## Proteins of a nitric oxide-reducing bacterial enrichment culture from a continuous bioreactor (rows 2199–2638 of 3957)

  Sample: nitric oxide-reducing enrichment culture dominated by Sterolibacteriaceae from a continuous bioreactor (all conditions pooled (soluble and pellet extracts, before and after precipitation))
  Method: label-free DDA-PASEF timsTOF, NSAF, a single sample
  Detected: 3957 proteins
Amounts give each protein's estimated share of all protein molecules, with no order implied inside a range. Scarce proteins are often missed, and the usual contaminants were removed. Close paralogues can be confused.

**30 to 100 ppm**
OEL20_00860 (methyl-accepting chemotaxis protein [bin2]); OEL20_02825 (type I-C CRISPR-associated protein Cas5c [bin2]); OEL20_03005 (AAA family ATPase [bin2]); OEL20_03450 (SurA N-terminal domain-containing protein [bin2]); OEL20_04495 (single-stranded DNA-binding protein [bin2]); OEL20_06085 (PstS family phosphate ABC transporter substrate-binding protein [bin2]); OEL20_06190 (ATP-dependent zinc metalloprotease FtsH [bin2]); OEL20_07210 (porphobilinogen synthase [bin2]); OEL20_07235 (peptide chain release factor 1 [bin2]); OEL20_08250 (bifunctional aconitate hydratase 2/2-methylisocitrate dehydratase [bin2]); OEL20_08295 (citrate synthase [bin2]); OEL20_08475 (histidinol-phosphate transaminase [bin2]).
OEL20_08495 (imidazole glycerol phosphate synthase subunit HisF [bin2]); OEL20_08640 (succinate--CoA ligase subunit alpha [bin2]); OEL20_09220 (cytochrome-c oxidase, cbb3-type subunit I [bin2]); OEL20_09425 (phosphoribosylamine--glycine ligase [bin2]); OEL20_09900 (diaminopimelate epimerase [bin2]); OEL20_10135 (ribonuclease G [bin2]); OEL20_10375 (DNA polymerase III subunit gamma/tau [bin2]); OEL20_10820 (c-type cytochrome [bin2]); OEL20_10825 (NapC/NirT family cytochrome c [bin2]); OEL20_11390 (S41 family peptidase [bin2]); OEL20_11580 (50S ribosomal protein L6 [bin2]); OEL20_12135 (class I SAM-dependent methyltransferase [bin2]).
OEL20_12185 (peptide chain release factor 2 [bin2]); OEL20_12910 (adenylosuccinate lyase [bin2]); OEL20_12970 (acetolactate synthase small subunit [bin2]); OEL20_14075 (DNA recombination protein RmuC [bin2]); OEL20_14500 (S49 family peptidase [bin2]); OEL20_14815 (translation initiation factor IF-2 [bin2]); OEL20_14845 (tryptophan--tRNA ligase [bin2]); OEL20_16000 (efflux RND transporter periplasmic adaptor subunit [bin2]); OEL20_16945 (SsrA-binding protein SmpB [bin2]); OEL20_17215 (type IV pilus twitching motility protein PilT [bin2]); OEL20_17305 (DNA gyrase subunit A [bin2]); OEL20_18210 (Asp-tRNA(Asn)/Glu-tRNA(Gln) amidotransferase subunit GatB [bin2]).
OEL20_18280 (formate dehydrogenase-N subunit alpha [bin2]); OEL20_18725 (ribonuclease HI [bin2]); OEL20_19870; OEL49_00065 (methyl-accepting chemotaxis protein [bin7]); OEL49_00070 (methyl-accepting chemotaxis protein [bin7]); OEL49_00185 (hydrogenase small subunit [bin7]); OEL49_00425 (ATP-dependent zinc metalloprotease FtsH [bin7]); OEL49_00955 (acetyl-CoA carboxylase carboxyltransferase subunit alpha [bin7]); OEL49_01140 (chorismate synthase [bin7]); OEL49_01310 (methyl-accepting chemotaxis protein [bin7]); OEL49_01420 (sodium-translocating pyrophosphatase [bin7]); OEL49_01740 (protein translocase subunit SecD [bin7]).
OEL49_02075 (metalloprotease TldD [bin7]); OEL49_03240 (methyl-accepting chemotaxis protein [bin7]); OEL49_03275 (methyl-accepting chemotaxis protein [bin7]); OEL49_03495 (glutathione S-transferase N-terminal domain-containing protein [bin7]); OEL49_03820 (methyl-accepting chemotaxis protein [bin7]); OEL49_04570 (fumarate hydratase [bin7]); OEL49_05155 (aspartate kinase [bin7]); OEL49_05265 (methyl-accepting chemotaxis protein [bin7]); OEL49_05480 (endopeptidase La [bin7]); OEL49_05975 (flagellar basal-body MS-ring/collar protein FliF [bin7]); OEL49_06615 (cytochrome-c oxidase, cbb3-type subunit II [bin7]); OEL49_07335 (FCSD flavin-binding domain-containing protein [bin7]).
OEL49_07765 (1-(5-phosphoribosyl)-5-[(5- phosphoribosylamino)methylideneamino]imidazole-4- carboxamide isomerase [bin7]); OEL49_07850 (outer membrane lipid asymmetry maintenance protein MlaD [bin7]); OEL49_08210 (glycine--tRNA ligase subunit alpha [bin7]); OEL49_08500 (methyl-accepting chemotaxis protein [bin7]); OEL49_08910 (quinolinate synthase NadA [bin7]); OEL49_08930 (redox-regulated ATPase YchF [bin7]); OEL49_09550 (methyl-accepting chemotaxis protein [bin7]); OEL49_10040 (Asp-tRNA(Asn)/Glu-tRNA(Gln) amidotransferase subunit GatB [bin7]); OEL49_10095 (orotate phosphoribosyltransferase [bin7]); OEL49_10415 (Trk system potassium transporter TrkA [bin7]); OEL49_10810 (bifunctional 3,4-dihydroxy-2-butanone-4-phosphate synthase/GTP cyclohydrolase II [bin7]); OEL49_11385 (hypothetical protein [bin7]).
OEL49_11640 (ribosome recycling factor [bin7]); OEL49_11915 (energy-dependent translational throttle protein EttA [bin7]); OEL49_11975 (class I SAM-dependent methyltransferase [bin7]); OEL49_12315 (methyl-accepting chemotaxis protein [bin7]); OEL49_14325 (YicC family protein [bin7]); OEL49_15175 (Fe-S protein assembly chaperone HscA [bin7]); OEL49_16135 (methionine--tRNA ligase [bin7]); OEL53_00220 (RNA polymerase sigma factor RpoD [bin8]); OEL53_02730 (F0F1 ATP synthase subunit alpha [bin8]); OEL53_02740 (F0F1 ATP synthase subunit beta [bin8]); OEL53_04625 (RNA-binding protein [bin8]); OEL53_07845 (porin [bin8]).
OEL53_09305 (NAD(P)/FAD-dependent oxidoreductase [bin8]); OEL53_10000 (FAD-binding protein [bin8]); OEL53_11935 (adenosylhomocysteinase [bin8]); OEL53_16330 (ATP-dependent Clp protease ATP-binding subunit ClpX [bin8]); OEL83_00650 (DUF4492 domain-containing protein [bin3]); OEL83_00975 (nickel-dependent hydrogenase large subunit [bin3]); OEL83_01775 (electron transfer flavoprotein subunit alpha/FixB family protein [bin3]); OEL83_02090 (Ni/Fe hydrogenase subunit alpha [bin3]); OEL83_03405 (TRAP transporter substrate-binding protein [bin3]); OEL83_05150 (hypothetical protein [bin3]); OEL83_07675 (hypothetical protein [bin3]); OEL83_07765 (Cache 3/Cache 2 fusion domain-containing protein [bin3]).
OEL83_07790 (methyl-accepting chemotaxis protein [bin3]); OEL83_07815 (response regulator [bin3]); OEL83_08195 (PAS domain-containing protein [bin3]); OEL83_08290 (type II and III secretion system protein [bin3]); OEL83_08300 (pilus assembly protein PilP [bin3]); OEL83_08340 (glyceraldehyde-3-phosphate dehydrogenase [bin3]); OEL83_08860 (DUF1641 domain-containing protein [bin3]); OEL83_09125 (SHOCT domain-containing protein [bin3]); OEL83_09615 (dihydropteroate synthase [bin3]); OEL83_09975 (translation initiation factor IF-3 [bin3]); OEL83_10575 (polyribonucleotide nucleotidyltransferase [bin3]); OEL83_10800 (recombinase RecA [bin3]).
OEL83_11770 (fumarate reductase/succinate dehydrogenase flavoprotein subunit [bin3]); OEL83_12070 (single-stranded DNA-binding protein [bin3]); OEL83_12650 (tetratricopeptide repeat protein [bin3]); OEL83_12890 (response regulator [bin3]); OEL83_13230 (trigger factor [bin3]); OEL83_13240 (universal stress protein [bin3]); OEL83_14030 (hypothetical protein [bin3]); OEL83_14505 (molybdate ABC transporter substrate-binding protein [bin3]); OEL83_14700 (GGGtGRT protein [bin3]); OEL83_15510 (biosynthetic-type acetolactate synthase large subunit [bin3]); OEL83_15620 (O-acetylhomoserine aminocarboxypropyltransferase/cysteine synthase [bin3]); OEL83_15670 (omptin family outer membrane protease [bin3]).
OEL83_16130 (FprA family A-type flavoprotein [bin3]); OEL83_16300 (CoB--CoM heterodisulfide reductase iron-sulfur subunit B family protein [bin3]); OEL83_16610 (hypothetical protein [bin3]); OEL83_17235 (beta-ketoacyl-ACP synthase II [bin3]); OEL83_17390 (succinate--CoA ligase subunit alpha [bin3]); OEL83_17620 (molybdopterin-dependent oxidoreductase [bin3]); OEL83_17850 (formate dehydrogenase accessory protein FdhE [bin3]); OEL83_18430 (formate dehydrogenase subunit alpha [bin3]); OEL83_18880 (tryptophanase [bin3]); OEL83_19330 (hypothetical protein [bin3]); OEL83_19555 (50S ribosomal protein L1 [bin3]); OEL83_19570 (DNA-directed RNA polymerase subunit beta [bin3]).
OEL83_19630 (50S ribosomal protein L22 [bin3]); OEL83_19805 (proline--tRNA ligase [bin3]); OEL83_20685 (NAD(P)H-dependent oxidoreductase subunit E [bin3]); OEL83_20760 (adenylosuccinate synthase [bin3]); OEL86_00015 (bifunctional 3-phosphoshikimate 1-carboxyvinyltransferase/cytidylate kinase [bin6]); OEL86_00035 (phosphoglycerate dehydrogenase [bin6]); OEL86_00750 (DNA polymerase III subunit gamma/tau [bin6]); OEL86_01315 (SPFH/Band 7/PHB domain protein [bin6]); OEL86_01570 (fumarate hydratase [bin6]); OEL86_01865 (lysine--tRNA ligase [bin6]); OEL86_02300 (SurA N-terminal domain-containing protein [bin6]); OEL86_03165 (3-isopropylmalate dehydrogenase [bin6]).
OEL86_03170 (aspartate-semialdehyde dehydrogenase [bin6]); OEL86_04150 (methyl-accepting chemotaxis protein [bin6]); OEL86_04275 (homoserine dehydrogenase [bin6]); OEL86_04370 (tryptophan--tRNA ligase [bin6]); OEL86_04400 (translation initiation factor IF-2 [bin6]); OEL86_04740 (4-hydroxy-3-polyprenylbenzoate decarboxylase [bin6]); OEL86_05400 (YebC/PmpR family DNA-binding transcriptional regulator [bin6]); OEL86_05695 (glycine zipper 2TM domain-containing protein [bin6]); OEL86_05765 (UDP-N-acetylglucosamine 2-epimerase (non-hydrolyzing) [bin6]); OEL86_06380 (EAL domain-containing protein [bin6]); OEL86_06750 (crotonase/enoyl-CoA hydratase family protein [bin6]); OEL86_06890 (DNA topoisomerase III [bin6]).
OEL86_07525 (rod shape-determining protein [bin6]); OEL86_07850 (arginine--tRNA ligase [bin6]); OEL86_08025 (peptide chain release factor 1 [bin6]); OEL86_08050 (porphobilinogen synthase [bin6]); OEL86_08290 (acetolactate synthase small subunit [bin6]); OEL86_08730 (hypothetical protein [under95]); OEL86_08780 (succinate--CoA ligase subunit alpha [bin6]); OEL86_09610 (TRAP transporter substrate-binding protein [bin6]); OEL86_10790 (sodium-translocating pyrophosphatase [bin6]); OEL86_11115 (citrate synthase [bin6]); OEL86_11995 (glutamine-hydrolyzing GMP synthase [bin6]); OEL86_12015 (SsrA-binding protein SmpB [bin6]).
OEL86_12105 (methyl-accepting chemotaxis protein [bin6]); OEL86_12475 (bifunctional glutamate N-acetyltransferase/amino-acid acetyltransferase ArgJ [bin6]); OEL86_13385 (methyl-accepting chemotaxis protein [bin6]); OEL86_14305 (signal recognition particle protein [bin6]); OEL86_15110 (ethylbenzene dehydrogenase-related protein [bin6]); OEL86_15125 (protein nirF [bin6]); OEL86_15720 (Fe-S protein assembly chaperone HscA [bin6]); OEL86_15750 (S-methyl-5'-thioinosine phosphorylase [bin6]); OEL86_16510 (autotransporter outer membrane beta-barrel domain-containing protein [bin6]); OEL86_17240 (50S ribosomal protein L6 [bin6]); OEL86_17480 (GspE/PulE family protein [bin6]); OEL86_18150 (phosphoenolpyruvate--protein phosphotransferase [bin6]).
OEL86_18555 (ribonuclease HI [bin6]); OEL86_18910 (phosphoribosylamine--glycine ligase [bin6]); OEL86_18955 (peptidylprolyl isomerase [bin6]); OEL86_19035 (pyruvate kinase [bin6]); OEL88_00090 (peptide chain release factor 1 [bin5]); OEL88_00115 (cation acetate symporter [bin5]); OEL88_00980 (glutamate synthase subunit beta [bin5]); OEL88_01030 (pilus assembly protein PilM [bin5]); OEL88_01450 (leucine--tRNA ligase [bin5]); OEL88_01645 (1-acyl-sn-glycerol-3-phosphate acyltransferase [bin5]); OEL88_01945 (type II 3-dehydroquinate dehydratase [bin5]); OEL88_02755 (riboflavin synthase [bin5]).
OEL88_03780 (YicC family protein [bin5]); OEL88_03950 (cytochrome C [bin5]); OEL88_04320 (methyl-accepting chemotaxis protein [bin5]); OEL88_04585 (ParA family protein [bin5]); OEL88_04825 (bifunctional phosphoserine phosphatase/homoserine phosphotransferase ThrH [bin5]); OEL88_05045 (hypothetical protein [bin5]); OEL88_05090 (methyl-accepting chemotaxis protein [bin5]); OEL88_05775 (carbamoyl-phosphate synthase large subunit [bin5]); OEL88_06035 (pilus assembly protein [bin5]); OEL88_06040 (aspartate-semialdehyde dehydrogenase [bin5]); OEL88_06580 (isocitrate lyase [bin5]); OEL88_07120 (protein nirF [bin5]).
OEL88_07280 (NAD+ synthase [bin5]); OEL88_07320 (oxygen-independent coproporphyrinogen III oxidase [bin5]); OEL88_07700 (valine--tRNA ligase [bin5]); OEL88_07990 (succinate--CoA ligase subunit alpha [bin5]); OEL88_08310 (VacJ family lipoprotein [bin5]); OEL88_09260 (replicative DNA helicase [bin5]); OEL88_09670 (50S ribosomal protein L32 [bin5]); OEL88_09805 (VC_2705 family sodium/solute symporter [bin5]); OEL88_10320 (pyruvate, phosphate dikinase [bin5]); OEL88_10350 (SsrA-binding protein SmpB [bin5]); OEL88_10355 (methyl-accepting chemotaxis protein [bin5]); OEL88_10400 (outer membrane protein assembly factor BamA [bin5]).
OEL88_10505 (chromosome segregation protein SMC [bin5]); OEL88_10625 (SMC-Scp complex subunit ScpB [bin5]); OEL88_10830 (DEAD/DEAH box helicase [bin5]); OEL88_10990 (nucleoside-diphosphate kinase [bin5]); OEL88_11055 (protease modulator HflC [bin5]); OEL88_11305 (methyl-accepting chemotaxis protein [bin5]); OEL88_11430 (homoserine dehydrogenase [bin5]); OEL88_11600 (presqualene diphosphate synthase HpnD [bin5]); OEL88_12340 (methyl-accepting chemotaxis protein [bin5]); OEL88_12515 (50S ribosomal protein L9 [bin5]); OEL88_12655 (methyl-accepting chemotaxis protein [bin5]); OEL88_12710 (formate dehydrogenase-N subunit alpha [bin5]).
OEL88_12950 (GspE/PulE family protein [bin5]); OEL88_13025 (diaminopimelate epimerase [bin5]); OEL88_13825 (methyl-accepting chemotaxis protein [bin5]); OEL88_13895 (flagellar motor protein MotB [bin5]); OEL88_14040 (DNA translocase FtsK [bin5]); OEL88_14300 (citrate synthase [bin5]); OEL88_14310 (2-oxoglutarate dehydrogenase complex dihydrolipoyllysine-residue succinyltransferase [bin5]); OEL88_14340 (peptidylprolyl isomerase [bin5]); OEL88_14525 (peptidylprolyl isomerase [bin5]); OEL88_14600 (phosphoglycerate kinase [bin5]); OEL88_14735 (pyruvate dehydrogenase (acetyl-transferring), homodimeric type [bin5]); OEL88_14990 (peptidoglycan DD-metalloendopeptidase family protein [bin5]).
OEL88_15595 (3-phosphoserine/phosphohydroxythreonine transaminase [bin5]); OEL88_15600 (prephenate dehydratase [bin5]); OEL88_15665 (ADP-glyceromanno-heptose 6-epimerase [bin5]); OEL88_16430 (aspartate--tRNA ligase [bin5]); OEL88_16715 (hydrogenase small subunit [bin5]); OEL90_00335 (acetate kinase [bin4]); OEL90_00845 ((2Fe-2S) ferredoxin domain-containing protein [bin4]); OEL90_02310 (DUF1015 family protein [bin4]); OEL90_07090 (glucose-1-phosphate cytidylyltransferase [bin4]); OEL90_07240 (bacterioferritin [bin4]); OEL90_09165 (ABC transporter ATP-binding protein [bin4]); OEL90_11970 (hypothetical protein [bin4]).
OEL90_12605 (50S ribosomal protein L15 [bin4]); OEL90_12655 (30S ribosomal protein S17 [bin4]); OEL90_12670 (30S ribosomal protein S3 [bin4]); OEL90_12690 (50S ribosomal protein L23 [bin4]); OEL90_12695 (50S ribosomal protein L4 [bin4]); OEL90_13485 (co-chaperone GroES [bin4]); OEL90_13840 (elongation factor G [bin4]); OEL90_14645 (50S ribosomal protein L11 [bin4]); OEL90_14665 (DNA-directed RNA polymerase subunit beta [bin4]); OEL90_14670 (DNA-directed RNA polymerase subunit beta' [bin4]); OHM77_00085 (BREX-1 system adenine-specific DNA-methyltransferase PglX [bin1]); OHM77_00105 (BREX-1 system adenine-specific DNA-methyltransferase PglX [bin1]).
OHM77_00150 (helix-turn-helix domain-containing protein [bin1]); OHM77_00165 (DUF6516 family protein [bin1]); OHM77_00170 (transcriptional regulator [bin1]); OHM77_00180 (2Fe-2S iron-sulfur cluster-binding protein [bin1]); OHM77_00280 (FecR protein domain-containing protein); OHM77_00470 (LysR family transcriptional regulator [bin1]); OHM77_00580 (Formylmethanofuran dehydrogenase subunit E domain-containing protein); OHM77_00630 (2Fe-2S iron-sulfur cluster-binding protein [bin1]); OHM77_00840 (cation transporter [bin1]); OHM77_00980 (Restriction endonuclease subunit S); OHM77_01040 (type II toxin-antitoxin system HipA family toxin [bin1]); OHM77_01230 (CreA family protein [bin1]).
OHM77_01245 (CIA30 family protein [bin1]); OHM77_01475 (rRNA pseudouridine synthase [bin1]); OHM77_01640 (CRISPR-associated protein Cas4 [bin1]); OHM77_01655 (helix-turn-helix domain-containing protein [bin1]); OHM77_01670 (Uncharacterized protein); OHM77_01805 (DNA repair protein RadA [bin1]); OHM77_02015 (TIGR03790 family protein [bin1]); OHM77_02100 (EpsD family peptidyl-prolyl cis-trans isomerase [bin1]); OHM77_02120 (bifunctional sulfate adenylyltransferase/adenylylsulfate kinase [bin1]); OHM77_02160 (Glucosamine inositolphosphorylceramide transferase 1 N-terminal domain-containing protein); OHM77_02170 (glycosyltransferase [bin1]); OHM77_02180 (sulfotransferase [bin1]).
OHM77_02195 (heparinase II/III family protein [bin1]); OHM77_02215 (UDP-N-acetylglucosamine 2-epimerase (non-hydrolyzing) [bin1]); OHM77_02235 (polysaccharide deacetylase family protein [bin1]); OHM77_02245 (helix-turn-helix domain-containing protein [bin1]); OHM77_02270 (type II toxin-antitoxin system Phd/YefM family antitoxin [bin1]); OHM77_02350 (exopolyphosphatase [bin1]); OHM77_02505 (ATP-binding protein [bin1]); OHM77_02520 (tRNA (adenosine(37)-N6)-threonylcarbamoyltransferase complex dimerization subunit type 1 TsaB [bin1]); OHM77_02530 (uracil-DNA glycosylase [bin1]); OHM77_02585 ([protein-PII] uridylyltransferase [bin1]); OHM77_02660 (lipid-A-disaccharide synthase [bin1]); OHM77_02670 (RNA methyltransferase [bin1]).
OHM77_02695 (SsrA-binding protein SmpB [bin1]); OHM77_02995 (ABC transporter permease [bin1]); OHM77_03025 (ribonuclease HI [bin1]); OHM77_03210 (ankyrin repeat domain-containing protein [bin1]); OHM77_03235 (excinuclease ABC subunit UvrC [bin1]); OHM77_03260 (holo-ACP synthase [bin1]); OHM77_03270 (DNA repair protein RecO [bin1]); OHM77_03365 (DUF177 domain-containing protein [bin1]); OHM77_03370 (Maf family nucleotide pyrophosphatase [bin1]); OHM77_03525 (hydroxysqualene dehydroxylase HpnE [bin1]); OHM77_03665 (tetrathionate reductase family octaheme c-type cytochrome [bin1]); OHM77_03745 (HAMP domain-containing histidine kinase [bin1]).
OHM77_03750 (sigma-54 dependent transcriptional regulator [bin1]); OHM77_03760 (tRNA lysidine(34) synthetase TilS [bin1]); OHM77_03815 (EAL domain-containing protein [bin1]); OHM77_03870 (peptidoglycan editing factor PgeF [bin1]); OHM77_03935 (RNA chaperone Hfq [bin1]); OHM77_04045 (tRNA pseudouridine synthase B [under95]); OHM77_04105 (TatD family hydrolase [bin1]); OHM77_04170 (DNA mismatch repair protein MutS [bin1]); OHM77_04285 (lipopolysaccharide assembly protein LapB [bin1]); OHM77_04380 (phosphoglycolate phosphatase [bin1]); OHM77_04390 (Glycosyltransferase); OHM77_04580 (arginyltransferase [bin1]).
OHM77_04600 (lipoprotein-releasing ABC transporter permease subunit [bin1]); OHM77_04785 (ATP-binding protein [bin1]); OHM77_04905 (oligoribonuclease [bin1]); OHM77_04920 (nitrate reductase subunit beta [bin1]); OHM77_04925 (nitrate reductase subunit alpha [bin1]); OHM77_04945 (type IV pili methyl-accepting chemotaxis transducer N-terminal domain-containing protein [bin1]); OHM77_05040 (tetraacyldisaccharide 4'-kinase [bin1]); OHM77_05060 (sel1 repeat family protein [bin1]); OHM77_05090 (ATP-dependent Clp protease ATP-binding subunit ClpA [bin1]); OHM77_05125 (ATP-binding protein [bin1]); OHM77_05180 (toxin [bin1]); OHM77_05205 (DNA translocase FtsK 4TM domain-containing protein [bin1]).
OHM77_05225 (methyltransferase domain-containing protein [bin1]); OHM77_05265 (cysteine--tRNA ligase [bin1]); OHM77_05295 (HD domain-containing protein [bin1]); OHM77_05300 (ASKHA domain-containing protein [bin1]); OHM77_05485 (flagellar hook-basal body complex protein FliE [bin1]); OHM77_05535 (flagellar motor switch protein FliM [bin1]); OHM77_05540 (flagellar motor switch protein FliN [bin1]); OHM77_05550 (flagellar type III secretion system pore protein FliP [bin1]); OHM77_05575 (flagellar hook-associated protein FlgK [bin1]); OHM77_05590 (flagellar basal body L-ring protein FlgH [bin1]); OHM77_05610 (flagellar hook assembly protein FlgD [bin1]); OHM77_05785 (DUF3108 domain-containing protein [bin1]).
OHM77_05795 (Lipoprotein); OHM77_05850 (PIN domain-containing protein [bin1]); OHM77_05880 (3-methyl-2-oxobutanoate hydroxymethyltransferase [bin1]); OHM77_05945 (pantoate--beta-alanine ligase [bin1]); OHM77_05985 (heme d1 biosynthesis radical SAM protein NirJ [bin1]); OHM77_06050 (histidine kinase [bin1]); OHM77_06070 (helix-turn-helix domain-containing protein [bin1]); OHM77_06120 (Cytochrome c); OHM77_06180 (tRNA preQ1(34) S-adenosylmethionine ribosyltransferase-isomerase QueA [bin1]); OHM77_06285 (molybdenum ABC transporter ATP-binding protein [bin1]); OHM77_06325 (BrnA antitoxin family protein [bin1]); OHM77_06420 (DNA adenine methylase [bin1]).
OHM77_06465 (16S rRNA (adenine(1518)-N(6)/adenine(1519)-N(6))- dimethyltransferase RsmA [bin1]); OHM77_06775 (putative ABC transporter ATP-binding protein YadG [under95]); OHM77_06935 (sensor histidine kinase N-terminal domain-containing protein [bin1]); OHM77_07320 (Txe/YoeB family addiction module toxin [bin1]); OHM77_07385 (glycoside hydrolase family 57 protein [bin1]); OHM77_07400 (helix-turn-helix domain-containing protein [bin1]); OHM77_07410 (nucleotidyltransferase domain-containing protein [bin1]); OHM77_07415 (HEPN domain-containing protein [bin1]); OHM77_07480 (acylphosphatase [bin1]); OHM77_07490 (Fic family protein [bin1]); OHM77_07600 (dihydroneopterin aldolase [bin1]); OHM77_07610 (tRNA (adenosine(37)-N6)-threonylcarbamoyltransferase complex transferase subunit TsaD [bin1]).
OHM77_07620 (GatB/YqeY domain-containing protein [bin1]); OHM77_07670 (Apolipoprotein N-acyltransferase [under95]); OHM77_07690 (tRNA (N6-isopentenyl adenosine(37)-C2)-methylthiotransferase MiaB [bin1]); OHM77_07725 (4Fe-4S dicluster domain-containing protein [bin1]); OHM77_07740 (ferredoxin-type protein NapG [bin1]); OHM77_07805 (tRNA (guanosine(46)-N7)-methyltransferase TrmB [bin1]); OHM77_08125 (class I SAM-dependent methyltransferase [bin1]); OHM77_08175 (ABC transporter ATP-binding protein [bin1]); OHM77_08205 (histidine kinase [bin1]); OHM77_08240 (ATP-binding protein [bin1]); OHM77_08315 (site-specific DNA-methyltransferase [bin1]); OHM77_08345 (DUF1801 domain-containing protein [bin1]).
OHM77_08375 (DUF4390 domain-containing protein [bin1]); OHM77_08555 (16S rRNA (guanine(966)-N(2))-methyltransferase RsmD [bin1]); OHM77_08880 (TonB-dependent copper receptor [bin1]); OHM77_08940 (HupU protein [bin1]); OHM77_08950 (hydrogenase maturation protein [bin1]); OHM77_09080 (response regulator [bin1]); OHM77_09200 (AAA family ATPase [bin1]); OHM77_09245 (tRNA uridine-5-carboxymethylaminomethyl(34) synthesis GTPase MnmE [bin1]); OHM77_09285 (F0F1 ATP synthase subunit C [bin1]); OHM77_09375 (Uncharacterized protein); OHM77_09405 (adenylate/guanylate cyclase domain-containing protein [bin1]); OHM77_09455 (Peptidase MA-like domain-containing protein).
OHM77_09555 (D-alanyl-D-alanine carboxypeptidase [bin1]); OHM77_09620 (phage holin family protein [bin1]); OHM77_09740 (tRNA threonylcarbamoyladenosine dehydratase [bin1]); OHM77_09745 (pteridine reductase [bin1]); OHM77_09850 (Uncharacterized protein); OHM77_09880 (ATP-binding cassette domain-containing protein [bin1]); OHM77_10040 (cob(I)yrinic acid a,c-diamide adenosyltransferase [bin1]); OHM77_10060 (nucleotidyltransferase domain-containing protein [bin1]); OHM77_10115 (cobyric acid synthase [bin1]); OHM77_10260 (class I SAM-dependent methyltransferase [bin1]); OHM77_10405 (ABC transporter ATP-binding protein/permease [bin1]); OHM77_10550 (Uncharacterized protein).
OHM77_10595 (ATP-binding protein [bin1]); OHM77_10655 (type III pantothenate kinase [bin1]); OHM77_10850 (peptidoglycan DD-metalloendopeptidase family protein [bin1]); OHM77_10905 (hypothetical protein [under95]); OHM77_10995 (methyltransferase domain-containing protein [bin1]); OHM77_11035 (DUF502 domain-containing protein [bin1]); OHM77_11110 (CNP1-like family protein [bin1]); OHM77_11280 (protein TolQ [bin1]); OHM77_11360 (type II toxin-antitoxin system HicB family antitoxin [bin1]); OHM77_11365 (lipid A biosynthesis acyltransferase [bin1]); OHM77_11410 (bacteriohemerythrin [bin1]); OHM77_11415 (efflux RND transporter permease subunit [bin1]).
OHM77_11810 (HAD-IC family P-type ATPase [bin1]); OHM77_11975 (16S rRNA (cytosine(1402)-N(4))-methyltransferase RsmH [bin1]); OHM77_12010 (undecaprenyldiphospho-muramoylpentapeptide beta-N-acetylglucosaminyltransferase [bin1]); OHM77_12120 (ATP-dependent RNA helicase HrpA [bin1]); OHM77_12145 (HAMP domain-containing histidine kinase [bin1]); OHM77_12225 (glycosyltransferase family 39 protein [bin1]); OHM77_12330 (Hpt domain-containing protein [bin1]); OHM77_12535 (metallophosphatase family protein [bin1]); OHM77_12555 (dimethyl sulfoxide reductase anchor subunit [bin1]); OHM77_12605 (Uncharacterized protein); OHM77_12610 (DNA polymerase III subunit chi [bin1]); OHM77_12620 (LPS export ABC transporter permease LptF [bin1]).
OHM77_12700 (tRNA (guanosine(37)-N1)-methyltransferase TrmD [bin1]); OHM77_12875 (2Fe-2S iron-sulfur cluster-binding protein [bin1]); OHM77_12885 (2-oxoacid:acceptor oxidoreductase subunit alpha [bin1]); OHM77_12965 (cytochrome-c oxidase, cbb3-type subunit I [bin1]); OHM77_13255 (PAS domain-containing protein [bin1]); OHM77_13295 (dihydropteroate synthase [bin1]); OHM77_13510 (RNA polymerase sigma factor RpoS [bin1]); OHM77_13535 (histone deacetylase family protein [bin1]).